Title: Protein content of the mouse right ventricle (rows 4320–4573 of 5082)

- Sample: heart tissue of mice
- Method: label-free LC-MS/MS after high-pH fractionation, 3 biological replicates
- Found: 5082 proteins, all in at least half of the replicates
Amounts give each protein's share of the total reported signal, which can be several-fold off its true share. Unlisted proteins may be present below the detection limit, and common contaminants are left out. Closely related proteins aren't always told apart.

4320. trafficking protein, kinesin binding 2 (Trak2)	1.9 ppm
4321. RAS p21 protein activator 1 (Rasa1)	1.9 ppm
4322. Hamartin (Tsc1)	1.9 ppm
4323. Cleavage and polyadenylation specificity factor subunit 7 (Cpsf7)	1.9 ppm
4324. Calcium-transporting ATPase type 2C member 1 (Atp2c1)	1.9 ppm
4325. Neurobeachin (Nbea)	1.9 ppm
4326. Protein phosphatase 1 regulatory subunit 14A (Ppp1r14a)	1.9 ppm
4327. Sec1 family domain-containing protein 2 (Scfd2)	1.9 ppm
4328. Protein cereblon (Crbn)	1.9 ppm
4329. GRAM domain-containing protein 4 (Gramd4)	1.9 ppm
4330. N-acetylglucosamine-6-phosphate deacetylase (Amdhd2)	1.9 ppm
4331. Hepatoma-derived growth factor-related protein 3 (Hdgfl3)	1.9 ppm
4332. Adenylosuccinate synthetase isozyme 2 (Adss2)	1.9 ppm
4333. Coiled-coil domain-containing protein 69 (Ccdc69)	1.9 ppm
4334. Uncharacterized protein KIAA2013 (Kiaa2013)	1.9 ppm, detected in 2 of 3
4335. Polyamine deacetylase HDAC10 (Hdac10)	1.9 ppm
4336. Myosin phosphatase Rho-interacting protein (Mprip)	1.9 ppm
4337. Macrophage colony-stimulating factor 1 receptor (Csf1r)	1.9 ppm
4338. signal-induced proliferation associated gene 1 (Sipa1)	1.9 ppm
4339. Ankyrin repeat and MYND domain-containing protein 2 (Ankmy2)	1.9 ppm
4340. RanBP-type and C3HC4-type zinc finger-containing protein 1 (Rbck1)	1.9 ppm
4341. Semaphorin-4B (Sema4b)	1.9 ppm
4342. WASH complex subunit 4 (Washc4)	1.9 ppm, detected in 2 of 3
4343. E3 ubiquitin-protein ligase HERC2 (Herc2)	1.9 ppm
4344. RIKEN cDNA A430105I19 gene (ENSMUSG00000045838)	1.9 ppm
4345. Phospholipid transfer protein C2CD2L (C2cd2l)	1.9 ppm
4346. Phosphatidylinositol-3,5-bisphosphate 3-phosphatase MTMR6 (Mtmr6)	1.9 ppm
4347. calcium channel, voltage-dependent, beta 3 subunit (Cacnb3)	1.9 ppm
4348. Secreted phosphoprotein 24 (Spp2)	1.9 ppm
4349. DnaJ homolog subfamily C member 1 (Dnajc1)	1.9 ppm
4350. Inactive tyrosine-protein kinase PEAK1 (Peak1)	1.9 ppm
4351. Apoptosis-stimulating of p53 protein 1 (Ppp1r13b)	1.9 ppm
4352. TGF-beta-activated kinase 1 and MAP3K7-binding protein 1 (Tab1)	1.9 ppm
4353. Matrix-remodeling-associated protein 7 (Mxra7)	1.9 ppm
4354. Upstream-binding protein 1 (Ubp1)	1.9 ppm
4355. Homer protein homolog 3 (Homer3)	1.9 ppm
4356. SHC-transforming protein 1 (Shc1)	1.9 ppm
4357. unc-45 homolog A (C. elegans) (Unc45a)	1.9 ppm
4358. F-box only protein 30 (Fbxo30)	1.9 ppm
4359. mRNA export factor (Rae1)	1.9 ppm, detected in 2 of 3
4360. Calcium-binding protein 39-like (Cab39l)	1.9 ppm
4361. Sorting nexin-15 (Snx15)	1.9 ppm
4362. Apoptotic protease-activating factor 1 (Apaf1)	1.9 ppm
4363. Uncharacterized protein C15orf61 homolog (ENSMUSG00000032403)	1.9 ppm
4364. Chaperone Ric-8A (Ric8a)	1.9 ppm
4365. Autophagy protein 5 (Atg5)	1.9 ppm
4366. protein tyrosine phosphatase, receptor type, J (Ptprj)	1.9 ppm, detected in 2 of 3
4367. Golgi-associated plant pathogenesis-related protein 1 (Glipr2)	1.9 ppm
4368. 5, 10-methenyltetrahydrofolate synthetase-like (Mthfsl)	1.9 ppm
4369. Transcription elongation factor A protein 3 (Tcea3)	1.8 ppm, detected in 2 of 3
4370. Synemin (Synm)	1.8 ppm
4371. ATP-binding cassette sub-family A member 9 (Abca9)	1.8 ppm
4372. Putative E3 ubiquitin-protein ligase UBR7 (Ubr7)	1.8 ppm
4373. Angiopoietin-1 (Angpt1)	1.8 ppm
4374. STE20-related kinase adapter protein beta (Stradb)	1.8 ppm
4375. Leucine-rich repeat neuronal protein 4 (Lrrn4)	1.8 ppm
4376. Biogenesis of lysosome-related organelles complex 1 subunit 3 (Bloc1s3)	1.8 ppm, detected in 2 of 3
4377. ubiquitin specific peptidase 8 (Usp8)	1.8 ppm
4378. C2 domain-containing protein 2 (C2cd2)	1.8 ppm
4379. Endoplasmic reticulum-Golgi intermediate compartment protein 1 (Ergic1)	1.8 ppm
4380. Phosphoinositide 3-kinase regulatory subunit 4 (Pik3r4)	1.8 ppm
4381. Replication protein A 14 kDa subunit (Rpa3)	1.8 ppm
4382. AN1-type zinc finger protein 6 (Zfand6)	1.8 ppm
4383. Mapk-regulated corepressor-interacting protein 1 (Mcrip1)	1.8 ppm
4384. Ankyrin repeat domain-containing protein 13A (Ankrd13a)	1.8 ppm
4385. Thioredoxin domain-containing protein 15 (Txndc15)	1.8 ppm
4386. SRSF protein kinase 3 (Srpk3)	1.8 ppm, detected in 2 of 3
4387. Small VCP/p97-interacting protein (Svip)	1.8 ppm, detected in 2 of 3
4388. WD repeat-containing protein 5 (Wdr5)	1.8 ppm
4389. hyaluronic acid binding protein 2 (Habp2)	1.8 ppm
4390. Golgi membrane protein 1 (Golm1)	1.8 ppm
4391. Extracellular sulfatase Sulf-2 (Sulf2)	1.8 ppm
4392. Protein WWC2 (Wwc2)	1.8 ppm
4393. WASH complex subunit 1 (Washc1)	1.8 ppm
4394. Ras-related protein Rab-9A (Rab9a)	1.8 ppm, detected in 2 of 3
4395. BCL2/adenovirus E1B 19 kDa protein-interacting protein 3-like (Bnip3l)	1.8 ppm, detected in 2 of 3
4396. PHD finger protein 24 (Phf24)	1.8 ppm
4397. Vitamin K-dependent protein Z (Proz)	1.8 ppm
4398. Fatty acyl-CoA reductase 1 (Far1)	1.8 ppm, detected in 2 of 3
4399. MAP/microtubule affinity-regulating kinase 3 (Mark3)	1.8 ppm
4400. Protein phosphatase 1L (Ppm1l)	1.8 ppm
4401. Abscission/NoCut checkpoint regulator (Zfyve19)	1.8 ppm
4402. IQ motif and Sec7 domain 1 (Iqsec1)	1.8 ppm
4403. E3 ubiquitin-protein ligase Praja-2 (Pja2)	1.8 ppm
4404. GRIP and coiled-coil domain-containing protein 1 (Gcc1)	1.8 ppm
4405. Elongator complex protein 2 (Elp2)	1.8 ppm
4406. Etoposide-induced protein 2.4 (Ei24)	1.8 ppm
4407. oxysterol binding protein-like 6 (Osbpl6)	1.8 ppm, detected in 2 of 3
4408. Nonsense-mediated mRNA decay factor SMG7 (Smg7)	1.8 ppm, detected in 2 of 3
4409. Protein mono-ADP-ribosyltransferase PARP9 (Parp9)	1.8 ppm
4410. synaptosomal-associated protein 91 (Snap91)	1.8 ppm
4411. LEM domain containing 3 (Lemd3)	1.8 ppm
4412. L-aminoadipate-semialdehyde dehydrogenase-phosphopantetheinyl transferase (Aasdhppt)	1.8 ppm
4413. testis derived transcript (Tes)	1.8 ppm
4414. H/ACA ribonucleoprotein complex subunit 3 (Nop10)	1.8 ppm
4415. Mitochondrial basic amino acids transporter (Slc25a29)	1.8 ppm
4416. NADH dehydrogenase [ubiquinone] 1 alpha subcomplex subunit 4-like 2 (Ndufa4l2)	1.7 ppm
4417. Deoxyribose-phosphate aldolase (Dera)	1.7 ppm
4418. Phosphatidylserine synthase 1 (Ptdss1)	1.7 ppm
4419. RISC-loading complex subunit TARBP2 (Tarbp2)	1.7 ppm
4420. Rap guanine nucleotide exchange factor (GEF) 1 (Rapgef1)	1.7 ppm
4421. Glutamine--fructose-6-phosphate aminotransferase [isomerizing] 1 (Gfpt1)	1.7 ppm
4422. Tetratricopeptide repeat protein 9C (Ttc9c)	1.7 ppm
4423. myosin IB (Myo1b)	1.7 ppm, detected in 2 of 3
4424. component of oligomeric golgi complex 3 (Cog3)	1.7 ppm
4425. Synaptic vesicle membrane protein VAT-1 homolog-like (Vat1l)	1.7 ppm
4426. Sarcoplasmic/endoplasmic reticulum calcium ATPase regulator ARLN (Arln)	1.7 ppm
4427. Signal peptidase complex catalytic subunit SEC11A (Sec11a)	1.7 ppm
4428. TAF15 RNA polymerase II, TATA box binding protein (TBP)-associated factor (Taf15)	1.7 ppm
4429. Probable E3 ubiquitin-protein ligase IRF2BPL (Irf2bpl)	1.7 ppm
4430. COMM domain-containing protein 4 (Commd4)	1.7 ppm
4431. Dermatopontin (Dpt)	1.7 ppm
4432. Selenoprotein W (Selenow)	1.7 ppm, detected in 2 of 3
4433. Calcium uptake protein 2, mitochondrial (Micu2)	1.7 ppm
4434. EGF domain-specific O-linked N-acetylglucosamine transferase (Eogt)	1.7 ppm
4435. Growth factor receptor-bound protein 10 (Grb10)	1.7 ppm
4436. StAR-related lipid transfer protein 7, mitochondrial (Stard7)	1.7 ppm, detected in 2 of 3
4437. Protein mono-ADP-ribosyltransferase PARP14 (Parp14)	1.7 ppm
4438. ligase III, DNA, ATP-dependent (Lig3)	1.7 ppm
4439. PTB domain-containing engulfment adapter protein 1 (Gulp1)	1.7 ppm
4440. RAS protein activator like 2 (Rasal2)	1.7 ppm
4441. Serine/threonine-protein kinase VRK1 (Vrk1)	1.7 ppm
4442. Ephrin-B1 (Efnb1)	1.7 ppm, detected in 2 of 3
4443. TBC1 domain family, member 22B (Tbc1d22b)	1.7 ppm, detected in 2 of 3
4444. Multivesicular body subunit 12A (Mvb12a)	1.7 ppm, detected in 2 of 3
4445. aldo-keto reductase family 1, member C14 (Akr1c14)	1.7 ppm
4446. Snurportin-1 (Snupn)	1.7 ppm
4447. F-box-like/WD repeat-containing protein TBL1X (Tbl1x)	1.7 ppm
4448. Symplekin (Sympk)	1.7 ppm
4449. Ubiquitin-conjugating enzyme E2 H (Ube2h)	1.7 ppm
4450. vascular endothelial zinc finger 1 (Vezf1)	1.7 ppm
4451. SWI/SNF-related matrix-associated actin-dependent regulator of chromatin subfamily D member 3 (Smarcd3)	1.7 ppm
4452. ELMO domain-containing protein 2 (Elmod2)	1.7 ppm, detected in 2 of 3
4453. E3 ubiquitin-protein ligase MGRN1 (Mgrn1)	1.7 ppm
4454. Mevalonate kinase (Mvk)	1.7 ppm
4455. Uncharacterized protein CXorf38 homolog (ENSMUSG00000044148)	1.7 ppm
4456. Ras-related protein Rab-27B (Rab27b)	1.7 ppm
4457. Cell cycle exit and neuronal differentiation protein 1 (Cend1)	1.7 ppm
4458. Cytosolic phospholipase A2 (Pla2g4a)	1.7 ppm, detected in 2 of 3
4459. Cullin-4B (Cul4b)	1.7 ppm
4460. Retinol dehydrogenase 11 (Rdh11)	1.7 ppm
4461. Probable thioesterase PNKD (Pnkd)	1.7 ppm
4462. ATP-dependent RNA helicase DDX50 (Ddx50)	1.7 ppm
4463. Double-strand-break repair protein rad21 homolog (Rad21)	1.7 ppm
4464. AP-2 complex subunit sigma (Ap2s1)	1.7 ppm, detected in 2 of 3
4465. Queuine tRNA-ribosyltransferase accessory subunit 2 (Qtrt2)	1.7 ppm
4466. Phosphatidylinositol 3-kinase catalytic subunit type 3 (Pik3c3)	1.7 ppm
4467. Uridine phosphorylase 1 (Upp1)	1.7 ppm, detected in 2 of 3
4468. Serine palmitoyltransferase 1 (Sptlc1)	1.7 ppm
4469. Ubiquitin thioesterase otulin (Otulin)	1.6 ppm
4470. PDZ domain-containing protein GIPC3 (Gipc3)	1.6 ppm, detected in 2 of 3
4471. RNA-binding protein with multiple splicing 2 (Rbpms2)	1.6 ppm, detected in 2 of 3
4472. Ankyrin repeat and BTB/POZ domain-containing protein 2 (Abtb2)	1.6 ppm
4473. Endoplasmic reticulum lectin 1 (Erlec1)	1.6 ppm
4474. Golgi reassembly-stacking protein 1 (Gorasp1)	1.6 ppm, detected in 2 of 3
4475. CUE domain-containing protein 2 (Cuedc2)	1.6 ppm
4476. PH and SEC7 domain-containing protein 3 (Psd3)	1.6 ppm, detected in 2 of 3
4477. Pre-mRNA-splicing factor SPF27 (Bcas2)	1.6 ppm, detected in 2 of 3
4478. myocyte enhancer factor 2D (Mef2d)	1.6 ppm
4479. Rho guanine nucleotide exchange factor (GEF) 11 (Arhgef11)	1.6 ppm
4480. TATA element modulatory factor (Tmf1)	1.6 ppm
4481. motile sperm domain containing 2 (Mospd2)	1.6 ppm
4482. CGG triplet repeat-binding protein 1 (Cggbp1)	1.6 ppm
4483. WD repeat domain 11 (Wdr11)	1.6 ppm, detected in 2 of 3
4484. protein prenyltransferase alpha subunit repeat containing 1 (Ptar1)	1.6 ppm, detected in 2 of 3
4485. RNA demethylase ALKBH5 (Alkbh5)	1.6 ppm, detected in 2 of 3
4486. poly(A)-specific ribonuclease (deadenylation nuclease) (Parn)	1.6 ppm
4487. Torsin-1B (Tor1b)	1.6 ppm, detected in 2 of 3
4488. GTP-binding protein 8 (Gtpbp8)	1.6 ppm, detected in 2 of 3
4489. SR-related and CTD-associated factor 8 (Scaf8)	1.6 ppm
4490. RIKEN cDNA 2700097O09 gene (ENSMUSG00000062198)	1.6 ppm
4491. Neural cell adhesion molecule L1-like protein (Chl1)	1.6 ppm, detected in 2 of 3
4492. Type II inositol 3,4-bisphosphate 4-phosphatase (Inpp4b)	1.6 ppm
4493. FGFR1 oncogene partner 2 homolog (Fgfr1op2)	1.6 ppm, detected in 2 of 3
4494. Cyclic AMP-dependent transcription factor ATF-7 (Atf7)	1.6 ppm
4495. DnaJ homolog subfamily C member 9 (Dnajc9)	1.6 ppm
4496. Cytosolic Fe-S cluster assembly factor NUBP1 (Nubp1)	1.6 ppm
4497. N-myc-interactor (Nmi)	1.6 ppm
4498. Reticulon-1 (Rtn1)	1.6 ppm, detected in 2 of 3
4499. DEAH (Asp-Glu-Ala-His) box polypeptide 16 (Dhx16)	1.6 ppm, detected in 2 of 3
4500. Ran guanine nucleotide release factor (Rangrf)	1.6 ppm
4501. Glutathione S-transferase Mu 4 (Gstm4)	1.6 ppm
4502. Protein phosphatase 1 regulatory subunit 37 (Ppp1r37)	1.6 ppm
4503. 1-phosphatidylinositol 4,5-bisphosphate phosphodiesterase delta-3 (Plcd3)	1.6 ppm
4504. Caspase-7 (Casp7)	1.6 ppm
4505. Hyccin (Hycc1)	1.6 ppm, detected in 2 of 3
4506. MTOR-associated protein MEAK7 (Meak7)	1.6 ppm
4507. protein phosphatase 4, regulatory subunit 2 (Ppp4r2)	1.6 ppm, detected in 2 of 3
4508. Trafficking protein particle complex subunit 4 (Trappc4)	1.6 ppm
4509. Zinc finger protein 330 (Znf330)	1.6 ppm
4510. Peptidyl-prolyl cis-trans isomerase H (Ppih)	1.6 ppm, detected in 2 of 3
4511. actin-binding LIM protein 2 (Ablim2)	1.6 ppm
4512. PTK2 protein tyrosine kinase 2 beta (Ptk2b)	1.6 ppm
4513. neuroblastoma ras oncogene (Nras)	1.6 ppm
4514. Ubiquitin conjugation factor E4 A (Ube4a)	1.6 ppm
4515. Coiled-coil domain-containing protein 186 (Ccdc186)	1.6 ppm, detected in 2 of 3
4516. syntaxin binding protein 5 (tomosyn) (Stxbp5)	1.6 ppm, detected in 2 of 3
4517. N(4)-(beta-N-acetylglucosaminyl)-L-asparaginase (Aga)	1.6 ppm
4518. Synergin gamma (Synrg)	1.6 ppm, detected in 2 of 3
4519. papillary renal cell carcinoma (translocation-associated) (Prcc)	1.6 ppm
4520. Exosome complex component 10 (Exosc10)	1.6 ppm
4521. LLGL scribble cell polarity complex component 2 (Llgl2)	1.6 ppm
4522. Serine/threonine-protein kinase 3 (Stk3)	1.6 ppm
4523. Protein CLEC16A (Clec16a)	1.5 ppm
4524. vesicle-associated membrane protein 7 (Vamp7)	1.5 ppm
4525. potassium channel tetramerisation domain containing 12b (Kctd12b)	1.5 ppm, detected in 2 of 3
4526. Cohesin subunit SA-1 (Stag1)	1.5 ppm, detected in 2 of 3
4527. Exportin-5 (Xpo5)	1.5 ppm
4528. Importin-4 (Ipo4)	1.5 ppm
4529. Vam6/Vps39-like protein (Vps39)	1.5 ppm
4530. cathepsin S (Ctss)	1.5 ppm
4531. DEP domain-containing mTOR-interacting protein (Deptor)	1.5 ppm
4532. transformation/transcription domain-associated protein (Trrap)	1.5 ppm, detected in 2 of 3
4533. Kinesin-like protein KIF3B (Kif3b)	1.5 ppm
4534. armadillo repeat containing 8 (Armc8)	1.5 ppm
4535. syntaxin binding protein 6 (amisyn) (Stxbp6)	1.5 ppm
4536. Protein KTI12 homolog (Kti12)	1.5 ppm
4537. RNA-binding motif, single-stranded-interacting protein 1 (Rbms1)	1.5 ppm
4538. DNA polymerase delta catalytic subunit (Pold1)	1.5 ppm, detected in 2 of 3
4539. carboxylesterase 1B (Ces1b)	1.5 ppm
4540. ADP-ribosylation factor-binding protein GGA3 (Gga3)	1.5 ppm, detected in 2 of 3
4541. Nucleoporin NDC1 (Ndc1)	1.5 ppm, detected in 2 of 3
4542. Peroxisome biogenesis factor 10 (Pex10)	1.5 ppm
4543. Vezatin (Vezt)	1.5 ppm
4544. Transcription initiation factor IIB (Gtf2b)	1.5 ppm
4545. Mediator of RNA polymerase II transcription subunit 29 (Med29)	1.5 ppm
4546. ankyrin repeat and KH domain containing 1 (Ankhd1)	1.5 ppm
4547. phosphatase and actin regulator 2 (Phactr2)	1.5 ppm
4548. collectin sub-family member 12 (Colec12)	1.5 ppm
4549. RAS protein-specific guanine nucleotide-releasing factor 2 (Rasgrf2)	1.5 ppm
4550. NAD-dependent malic enzyme, mitochondrial (Me2)	1.5 ppm
4551. Beta-actin-like protein 2 (Actbl2)	1.5 ppm
4552. Phosphatase and actin regulator 4 (Phactr4)	1.5 ppm
4553. Phosducin-like protein (Pdcl)	1.5 ppm
4554. ADP-ribosylation factor-related protein 1 (Arfrp1)	1.5 ppm
4555. Phosphatidylinositol-3,5-bisphosphate 3-phosphatase MTMR2 (Mtmr2)	1.5 ppm
4556. Plexin-D1 (Plxnd1)	1.5 ppm
4557. Mitochondrial fission regulator 1 (Mtfr1)	1.5 ppm, detected in 2 of 3
4558. Vacuolar protein sorting-associated protein 52 homolog (Vps52)	1.5 ppm, detected in 2 of 3
4559. Elongator complex protein 3 (Elp3)	1.5 ppm, detected in 2 of 3
4560. RCC1-like G exchanging factor-like protein (Rcc1l)	1.5 ppm, detected in 2 of 3
4561. Cyclin-dependent kinase 4 (Cdk4)	1.5 ppm, detected in 2 of 3
4562. Junctional adhesion molecule C (Jam3)	1.5 ppm
4563. Cyclin-dependent kinase 6 (Cdk6)	1.5 ppm, detected in 2 of 3
4564. E3 ubiquitin-protein ligase NHLRC1 (Nhlrc1)	1.5 ppm
4565. Syntaxin-binding protein 2 (Stxbp2)	1.4 ppm
4566. glucosamine (UDP-N-acetyl)-2-epimerase/N-acetylmannosamine kinase (Gne)	1.4 ppm, detected in 2 of 3
4567. Zinc transporter SLC39A7 (Slc39a7)	1.4 ppm
4568. 2-oxoglutarate and iron-dependent oxygenase domain-containing protein 3 (Ogfod3)	1.4 ppm
4569. TBC1 domain family member 8B (Tbc1d8b)	1.4 ppm
4570. insulin receptor substrate 1 (Irs1)	1.4 ppm
4571. Multiple coagulation factor deficiency protein 2 homolog (Mcfd2)	1.4 ppm, detected in 2 of 3
4572. Conserved oligomeric Golgi complex subunit 1 (Cog1)	1.4 ppm, detected in 2 of 3
4573. inhibitor of kappaB kinase beta (Ikbkb)	1.4 ppm